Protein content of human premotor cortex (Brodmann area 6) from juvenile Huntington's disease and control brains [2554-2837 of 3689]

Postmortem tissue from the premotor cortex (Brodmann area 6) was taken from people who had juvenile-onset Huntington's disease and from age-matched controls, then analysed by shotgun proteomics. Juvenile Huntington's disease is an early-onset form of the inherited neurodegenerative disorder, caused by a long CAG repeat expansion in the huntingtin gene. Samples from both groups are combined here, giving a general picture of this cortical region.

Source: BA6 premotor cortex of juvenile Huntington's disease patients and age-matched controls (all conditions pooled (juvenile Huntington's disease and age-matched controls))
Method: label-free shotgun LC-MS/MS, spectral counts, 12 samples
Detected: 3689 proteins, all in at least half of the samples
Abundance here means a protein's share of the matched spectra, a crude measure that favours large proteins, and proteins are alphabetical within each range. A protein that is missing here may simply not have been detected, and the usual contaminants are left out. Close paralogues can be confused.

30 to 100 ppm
AARSD1
ABCB8
ACSBG1
ACSF2
ACSL4
ADCY1
ADK
AGTPBP1
AHSG
AIDA
AIF1
ANKRD13D
APBA1
ARHGAP23
ARL6
ASPH
ATP5F1E
BAG5
BCKDHB
BCS1L
BRCC3
BTF3
BZW2
C12orf57
C1QL3
C6orf136
CABP1
CACNA1E
CACNB3
CBL
CBR3
CBS
CBX3
CC2D1A
CCDC124
CCDC177
CCDC22
CDH9
CDKL5
CDKN1B
CENPV
CETN2
CHRM1
CIAO2B
CLVS1
CNN1
CNOT1
COL3A1
COMMD8
CPNE2
CPNE7
CRIP1
CSNK1A1
CYB5A
CYBRD1
DAGLB
DFFA
DGKE
DGKI
DGKQ
DIS3L2
DLAT
DMAC2L
DPM1
DPP7
DPY30
DYNLT3
E7ETN3 (Complement C2)
EDC4
EIF2A
EIF2B3
EIF4A3
EIF4EBP2
EIF6
ELAVL3
EPB41L1
EVI5L
EWSR1
F8A1
FAH
FAM114A2
FAM81A
FAM98A
FAU
FBL
FBN1
FBXL18
FBXO21
FCSK
FLNC
FNBP1
FRY
FXN
FXYD1
GABRA3
GABRB1
GAMT
GDPD1
GMPPA
GMPPB
GRIA1
GSTM5
GTPBP1
H2AX
HECTD1
HMGA1
HMGB2
IBA57
IGHG3
IGSF9B
IQSEC2
ITGA6
ITIH2
ITIH4
KALRN
KATNB1
KCNA1
KCTD8
KLK6
LAMP1
LPCAT4
LPGAT1
LRG1
LRRFIP2
LSM2
LUC7L2
LYRM4
MACROD1
MADD
MAST1
MCF2L
MCTP1
MESD
MFSD6
MPDU1
MRPL47
MT-CO1
MTMR12
MTMR9
MTX3
MXRA7
MYCBP2
MYO1B
NAA10
NAPEPLD
NBAS
NCLN
NCSTN
NDUFAF7
NISCH
NME3
NQO1
NRCAM
NRXN1
NTMT1
NUDT14
NUDT9
OPA3
OSBPL2
OSTF1
PANX1
PARS2
PCK2
PGAM2
PGBD5
PIK3CA
PIN4
PLS3
PLXND1
PODXL
PPFIA4
PPM1B
PPOX
PPP2R5A
PRCP
PRKAB1
PRMT8
PTBP1
PTCD3
PTGR3
QNG1
RAE1
RALBP1
RALY
RANBP2
RANBP3
RAP2C
RBBP9
RBM14
RBM8A
REXO2
RGS17
RIMS3
RNF170
RPA2
RPE
RPL22
RPL29
RPL35A
RRAS
RRM2B
RTN4IP1
RUSF1
S100A4
SARM1
SCD5
SCLY
SCRIB
SCRN3
SDSL
SEC23IP
SEC61B
SEL1L
SEMA4D
SERPINF1
SERPINI1
SESTD1
SETD7
SF1
SF3A1
SGSM1
SHOC2
SIK3
SLC16A1
SLC39A10
SLC8A2
SMAP
SMARCC2
SMIM20
SNRPA
SNRPB/SNRPN
SNRPD3
SNRPF
SNX12
SORL1
SPIRE1
SQSTM1
SRP72
SRRT
SSR1
SSR4
STAMBP
STAU1
SUMO1
SURF4
SYT11
TACO1
TAMM41
THTPA
THUMPD1
TIMM17B
TIMM29
TK2
TMEM132A
TMEM245
TMEM43
TMX1
TNC
TNPO3
TOP2B
TOR1AIP1
TRIM36
TRIM46
TSC1
TSC22D1
TSC22D2
TUBB4B
TXNDC9
UBA3
UBE2H
UBE3C
UBLCP1
UROD
USP10
USP47
VKORC1L1
VPS13D
VWA5A
WASHC5
WDR11
WDR77
YARS2
ZNF428
ZW10